# Transmembrane protein 181A (Tmem181a), Mus musculus

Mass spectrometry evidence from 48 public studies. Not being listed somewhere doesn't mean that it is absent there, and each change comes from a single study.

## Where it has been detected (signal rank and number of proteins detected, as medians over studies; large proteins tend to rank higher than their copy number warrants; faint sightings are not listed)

- pancreas: #1300 of 7900 (1 study)
- NSC-34 cells: #1200 of 6300 (1 study)
- kidney glomerulus: #2700 of 8800 (1 study)
- oocytes and preimplantation embryos: #1600 of 2600 (1 study)
- N9 microglia: #2500 of 6300 (1 study)
- spinal cord stem cell cultures: #2300 of 4900 (1 study)
- cortical neurons: #2800 of 6500 (2 studies, 2600 to 2900)
- C2C12 cells: #3200 of 7200 (1 study)
- MIN6 cells: #3600 of 8300 (1 study)
- cortical astrocytes: #3200 of 6500 (1 study)
- hippocampus: #3600 of 6800 (3 studies, 2400 to 4400)
- bEnd.3 cells: #3400 of 5600 (1 study)
- cortex: #3700 of 6700 (1 study)
- embryonic stem cells: #4000 of 7200 (1 study)
- CD8+ T cells: #4100 of 7700 (1 study)
- podocytes: #4300 of 7400 (1 study)
- hippocampal neurons: #4400 of 7300 (2 studies, 3300 to 5400)
- liver sinusoidal endothelial cells: #4200 of 6500 (1 study)
- embryonic fibroblasts: #4400 of 6900 (5 studies, 1800 to 5200)
- cerebellum: #4500 of 6900 (1 study)
- colon: #4700 of 7500 (1 study)
- lung: #4900 of 7700 (2 studies, 3500 to 6200)
- liver: #4800 of 7300 (2 studies, 3800 to 5800)
- brain: #5100 of 7800 (5 studies, 3800 to 5700)
- striatum: #5200 of 7800 (1 study)
- intestinal epithelial cells: #5000 of 7300 (1 study)
- IMG microglial cells: #5300 of 7700 (2 studies, 4900 to 5600)
- cerebral cortex: #5900 of 8600 (1 study)

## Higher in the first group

- CD8+ T cells from wild-type mice; CD3/CD28 stimulation for 48 h vs not stimulated, Foxk1 knockout: 3.1× (n=4)
- medium conditioned for 24 h by gonadal white adipose tissue adipocytes from high-fat-diet-fed mice; medium from Atg7 knockout adipocytes vs medium from wild type adipocytes, both on high-fat diet: 1.7× (n=4)
- cell-surface proteins captured from mouse M1 myeloid leukemia cells; MARCH1 overexpression vs control vector: 1.7× (n=5)
- cultured primary mouse mast cells; IL-4 vs untreated: 1.9× (n=4)
- cultured primary mouse mast cells; IgE and IL-4 vs untreated: 2.4× (n=4)
- cultured primary mouse mast cells; IL-4 and IL-33 vs untreated: 1.6× (n=4)
- cultured primary mouse mast cells; IgE, IL-4 and IL-33 vs untreated: 1.7× (n=4)

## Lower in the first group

- brain of C57BL/6J mice; 4 weeks vs 1 week of age: 1.6× (n=9)
- mouse embryonic stem cells (E14TG2a) differentiated towards epiblast-like cells; 24 h of epiblast-like cell induction vs untreated: 3× (n=4)
- mouse embryonic stem cells (E14TG2a) differentiated towards epiblast-like cells; 48 h of epiblast-like cell induction vs untreated: 2.8× (n=4)
- mouse embryonic stem cells (E14TG2a) differentiated towards epiblast-like cells; 72 h of epiblast-like cell induction vs untreated: 2.1× (n=4)
- RAW264.7-Dox-Cas9 mouse macrophage cells with Cas9 induced by doxycycline; Psmb7 knockout vs ROSA control knockout, both stimulated with LPS: 1.7× (n=3)

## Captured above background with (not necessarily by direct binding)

- streptavidin pull-downs of V5-FZD4-BioID from mouse bEnd.3 brain endothelial cells vs streptavidin pull-downs of GFP-BioID from mouse bEnd.3 brain endothelial cells; FZD4-BioID pull-down vs GFP-BioID pull-down: quantified only in FZD4 bait (n=2)
- acyl-biotin exchange pull-downs from immortalized mouse bone marrow-derived macrophages; hydroxylamine-treated vs no-hydroxylamine control, LPS-stimulated cells: quantified only in LPS HA+ (n=3)

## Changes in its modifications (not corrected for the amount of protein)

- S428 phosphorylation (Q3U3W2): ULK1/ULK2 double knockout mouse embryonic fibroblasts; human ULK1 re-expression vs vector control, both starved in HBSS: 13× higher (n=5)
- S442 phosphorylation (Q3U3W2): quiescent primary lung fibroblasts from mice, grown to confluence in culture; 32 °C vs 37 °C, both in 350 mOsm/l medium: 1.4× higher (n=2)